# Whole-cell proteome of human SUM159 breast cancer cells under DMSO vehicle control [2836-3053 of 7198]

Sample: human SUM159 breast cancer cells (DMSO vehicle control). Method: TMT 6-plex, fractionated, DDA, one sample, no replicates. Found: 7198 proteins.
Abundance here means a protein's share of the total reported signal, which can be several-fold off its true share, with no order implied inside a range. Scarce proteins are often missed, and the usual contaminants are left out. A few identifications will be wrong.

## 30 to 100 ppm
* Acetoacetyl-CoA synthetase (AACS)
* Palmitoyl-protein thioesterase ABHD10, mitochondrial (ABHD10)
* Abl interactor 1 (ABI1)
* Arf-GAP with coiled-coil, ANK repeat and PH domain-containing protein 2 (ACAP2)
* Lysosomal acid phosphatase (ACP2)
* ADP-ribosylhydrolase ARH3 (ADPRS)
* AF4/FMR2 family member 4 (AFF4)
* Arf-GAP domain and FG repeat-containing protein 2 (AGFG2)
* Axin interactor, dorsalization-associated protein (AIDA)
* AH receptor-interacting protein (AIP)
* A-kinase anchor protein 17A (AKAP17A)
* RAC-beta serine/threonine-protein kinase (AKT2)
* CD166 antigen (ALCAM)
* Anaphase-promoting complex subunit 5 (ANAPC5)
* Ankyrin-3 (ANK3)
* Serine/threonine-protein phosphatase 6 regulatory ankyrin repeat subunit A (ANKRD28)
* Adenomatous polyposis coli protein (APC)
* Putative Polycomb group protein ASXL2 (ASXL2)
* Ubiquitin-like modifier-activating enzyme ATG7 (ATG7)
* V-type proton ATPase 116 kDa subunit a 1 (ATP6V0A1)
* Bromodomain adjacent to zinc finger domain protein 2A (BAZ2A)
* Branched-chain-amino-acid aminotransferase (BCAT2)
* Mitochondrial chaperone BCS1 (BCS1L)
* D-beta-hydroxybutyrate dehydrogenase, mitochondrial (BDH1)
* Bone marrow stromal antigen 2 (BST2)
* UPF0505 protein C16orf62 (C16orf62)
* MICOS complex subunit MIC13 (C19orf70)
* Protein CASC3 (CASC3)
* Catalase (CAT)
* Thyroid transcription factor 1-associated protein 26 (CCDC59)
* Girdin (CCDC88A)
* Coiled-coil domain-containing protein 9B (CCDC9B)
* CCN family member 1 (CCN1)
* Cyclin-H (CCNH)
* CD2 antigen cytoplasmic tail-binding protein 2 (CD2BP2)
* Tetraspanin (CD9)
* Cyclin-dependent kinase 16 (CDK16)
* CDK5 regulatory subunit-associated protein 2 (CDK5RAP2)
* Threonylcarbamoyladenosine tRNA methylthiotransferase (CDKAL1)
* CUG triplet repeat, RNA binding protein 1, isoform CRA_c (CELF1)
* Glutathione-specific gamma-glutamylcyclotransferase 2 (CHAC2)
* Mitochondrial intermembrane space import and assembly protein 40 (CHCHD4)
* Chromodomain-helicase-DNA-binding protein 1-like (CHD1L)
* Chromodomain-helicase-DNA-binding protein 3 (CHD3)
* Charged multivesicular body protein 5 (CHMP5)
* Protein canopy homolog 3 (CNPY3)
* Conserved oligomeric Golgi complex subunit 5 (COG5)
* COMMD3-BMI1 readthrough (COMMD3-BMI1)
* Cytochrome c oxidase subunit 6B1 (COX6B1)
* Quinone oxidoreductase-like protein 1 (CRYZL1)
* Disabled homolog 2 (DAB2)
* DAZ-associated protein 1 (DAZAP1)
* Dynactin subunit 3 (DCTN3)
* ATP-dependent RNA helicase DDX55 (DDX55)
* ATP-dependent RNA helicase DHX33 (DHX33)
* Putative ATP-dependent RNA helicase DHX57 (DHX57)
* Aspartyl aminopeptidase (DNPEP)
* Protein Dr1 (DR1)
* D-aminoacyl-tRNA deacylase 1 (DTD1)
* Dynein light chain 2, cytoplasmic (DYNLL2)
* Enhancer of mRNA-decapping protein 3 (EDC3)
* EH domain-binding protein 1 (EHBP1)
* Translation initiation factor eIF2B subunit epsilon (EIF2B5)
* Eukaryotic translation initiation factor 6 (EIF6)
* Engulfment and cell motility protein 2 (ELMO2)
* Echinoderm microtubule-associated protein-like 2 (EML2)
* Endoglin (ENG)
* Enolase-phosphatase E1 (ENOPH1)
* EGF domain-specific O-linked N-acetylglucosamine transferase (EOGT)
* Gastrotropin (FABP6)
* Chromosome 20 open reading frame 129 (FAM83D)
* Lysosomal alpha-glucosidase (GAA)
* mRNA export factor GLE1 (GLE1)
* GDP-mannose 4,6 dehydratase (GMDS)
* Golgi SNAP receptor complex member 1 (GOSR1)
* Glypican-1 (GPC1)
* Transcription initiation factor IIB (GTF2B)
* Histone H1.10 (H1-10)
* 2-hydroxyacyl-CoA lyase 1 (HACL1)
* Histone deacetylase 1 (HDAC1)
* High mobility group nucleosome-binding domain-containing protein 3 (HMGN3)
* Hsp70-binding protein 1 (HSPBP1)
* Interferon-induced 35 kDa protein (IFI35)
* Integrator complex subunit 6 (INTS6)
* Importin-8 (IPO8)
* Interferon regulatory factor 2-binding protein 1 (IRF2BP1)
* Protein ITPRID2 (ITPRID2)
* Influenza virus NS1A-binding protein (IVNS1ABP)
* Katanin p60 ATPase-containing subunit A-like 1 (KATNAL1)
* Lysine-specific demethylase 2A (KDM2A)
* Kinase D-interacting substrate of 220 kDa (KIDINS220)
* Protein KRI1 homolog (KRI1)
* Galectin-3-binding protein (LGALS3BP)
* LIM and cysteine-rich domains protein 1 (LMCD1)
* BolA-like protein 2 (LOC101060252)
* Lysophosphatidylcholine acyltransferase 2 (LPCAT2)
* Protein LSM14 homolog A (LSM14A)
* Putative RNA-binding protein Luc7-like 1 (LUC7L)
* Mucosa-associated lymphoid tissue lymphoma translocation protein 1 (MALT1)
* MARCKS-related protein (MARCKSL1)
* Membrane-bound acylglycerophosphatidylinositol O-acyltransferase MBOAT7 (MBOAT7)
* Enoyl-[acyl-carrier-protein] reductase, mitochondrial (MECR)
* Protein MEMO1 (MEMO1)
* Mitofusin-2 (MFN2)
* MICAL-like protein 2 (MICALL2)
* Mesoderm induction early response protein 1 (MIER1)
* Multiple PDZ domain protein (MPDZ)
* Methylthioribose-1-phosphate isomerase (MRI1)
* Large ribosomal subunit protein uL16m (MRPL16)
* Large ribosomal subunit protein uL23m (MRPL23)
* Large ribosomal subunit protein mL41 (MRPL41)
* Large ribosomal subunit protein mL63 (MRPL57)
* Phosphatidylinositol-3,5-bisphosphate 3-phosphatase MTMR6 (MTMR6)
* Myosin light chain kinase, smooth muscle (MYLK)
* Myopalladin (MYPN)
* Nucleoporin NDC1 (NDC1)
* Cytochrome c oxidase subunit NDUFA4 (NDUFA4)
* Acyl carrier protein, mitochondrial (NDUFAB1)
* NADH dehydrogenase [ubiquinone] 1 beta subcomplex subunit 3 (NDUFB3)
* NADH dehydrogenase [ubiquinone] iron-sulfur protein 7, mitochondrial (NDUFS7)
* Protein NEDD1 (NEDD1)
* NOP protein chaperone 1 (NOPCHAP1)
* Neuroplastin (NPTN)
* Non-structural maintenance of chromosomes element 3 homolog (NSMCE3)
* Cytosolic purine 5'-nucleotidase (NT5C2)
* NudC domain-containing protein 2 (NUDCD2)
* Prolyl 3-hydroxylase OGFOD1 (OGFOD1)
* Origin recognition complex subunit 4 (ORC4)
* Ubiquitin thioesterase otulin (OTULIN)
* PALM2-AKAP2 readthrough (PALM2-AKAP2)
* Poly(ADP-ribose) glycohydrolase (PARG)
* Propionyl-CoA carboxylase alpha chain, mitochondrial (PCCA)
* Propionyl-CoA carboxylase beta chain, mitochondrial (PCCB)
* 2',5'-phosphodiesterase 12 (PDE12)
* Prefoldin subunit 4 (PFDN4)
* PHD finger protein 14 (PHF14)
* Phosphorylase b kinase regulatory subunit alpha, skeletal muscle isoform (PHKA1)
* Phosphatidylinositol 5-phosphate 4-kinase type-2 beta (PIP4K2B)
* Pleckstrin homology domain-containing family A member 1 (PLEKHA1)
* Procollagen-lysine,2-oxoglutarate 5-dioxygenase 2 (PLOD2)
* Xaa-Arg dipeptidase (PM20D2)
* Mismatch repair endonuclease PMS2 (PMS2)
* Pogo transposable element with ZNF domain (POGZ)
* DNA polymerase beta (POLB)
* DNA-directed RNA polymerase II subunit RPB4 (POLR2D)
* DNA-directed RNA polymerase III subunit RPC5 (POLR3E)
* Nuclear envelope pore membrane protein POM 121 (POM121)
* Paraoxonase 2, isoform CRA_a (PON2)
* Serine/threonine-protein phosphatase 4 regulatory subunit 3B (PPP4R3B)
* Serine/threonine-protein phosphatase 6 catalytic subunit (PPP6C)
* Proteasome subunit beta type-2 (PSMB2)
* Proteasome subunit beta type-3 (PSMB3)
* Prostaglandin reductase 1 (PTGR1)
* Transcriptional activator protein Pur-alpha (PURA)
* Queuine tRNA-ribosyltransferase accessory subunit 2 (QTRT2)
* Geranylgeranyl transferase type-2 subunit beta (RABGGTB)
* Rab-like protein 6 (RABL6)
* Ran-binding protein 6 (RANBP6)
* Ras GTPase-activating protein nGAP (RASAL2)
* Retinoblastoma-binding protein 5 (RBBP5)
* RNA-binding protein 33 (RBM33)
* RNA-binding protein 8A (RBM8A)
* REST corepressor 3 (RCOR3)
* RAB11-binding protein RELCH (RELCH)
* RNA exonuclease 1 homolog (REXO1)
* RILP-like protein 1 (RILPL1)
* Serine/threonine-protein kinase RIO1 (RIOK1)
* Pseudouridylate synthase RPUSD2 (RPUSD2)
* Ras-related protein R-Ras (RRAS)
* Serum amyloid A-1 protein (SAA1)
* SAM domain-containing protein SAMSN-1 (SAMSN1)
* Secretory carrier-associated membrane protein 4 (SCAMP4)
* Stearoyl-CoA desaturase (SCD)
* Sentrin-specific protease 3 (SENP3)
* Endophilin-B1 (SH3GLB1)
* Superkiller complex protein 8 (SKIC8)
* Monocarboxylate transporter 1 (SLC16A1)
* Long-chain fatty acid transport protein 2 (SLC27A2)
* SLC35A4 upstream open reading frame protein (SLC35A4)
* SWI/SNF-related matrix-associated actin-dependent regulator of chromatin subfamily B member 1 (SMARCB1)
* Small nuclear ribonucleoprotein Sm D3 (SNRPD3)
* Sorting nexin-7 (SNX7)
* Spastin (SPAST)
* Cytospin-B (SPECC1)
* Helicase SRCAP (SRCAP)
* Signal transducing adapter molecule 2 (STAM2)
* Double-stranded RNA-binding protein Staufen homolog 2 (STAU2)
* STE20/SPS1-related proline-alanine-rich protein kinase (STK39)
* SUN domain-containing protein 2 (SUN2)
* Nesprin-1 (SYNE1)
* Synergin gamma (SYNRG)
* TBC1 domain family member 9B (TBC1D9B)
* Transcription elongation factor A protein-like 4 (TCEAL4)
* Transcription factor 20 (TCF20)
* Telomeric repeat-binding factor 2 (TERF2)
* Mitochondrial import inner membrane translocase subunit Tim10 (TIMM10)
* Transducin-like enhancer protein 3 (TLE3)
* Transmembrane protein 115 (TMEM115)
* Transmembrane protein 192 (TMEM192)
* Mitochondrial import receptor subunit TOM5 homolog (TOMM5)
* Transcription intermediary factor 1-alpha (TRIM24)
* Terminal uridylyltransferase 7 (TUT7)
* Thioredoxin, mitochondrial (TXN2)
* Ubiquitin domain-containing protein UBFD1 (UBFD1)
* E3 ubiquitin-protein ligase UBR2 (UBR2)
* Putative E3 ubiquitin-protein ligase UBR7 (UBR7)
* Ubiquitin carboxyl-terminal hydrolase 48 (USP48)
* Vesicle-associated membrane protein 7 (VAMP7)
* Vacuolar protein sorting-associated protein 28 homolog (VPS28)
* Syndetin (VPS50)
* WD repeat-containing protein 76 (WDR76)
* DNA repair protein complementing XP-C cells (XPC)
* DNA repair protein XRCC1 (XRCC1)
* Tyrosine-protein kinase (YES1)
* Zinc finger CCCH domain-containing protein 7A (ZC3H7A)
* Zinc finger CCCH domain-containing protein 7B (ZC3H7B)
* Palmitoyltransferase ZDHHC5 (ZDHHC5)
* Zinc finger MYM-type protein 4 (ZMYM4)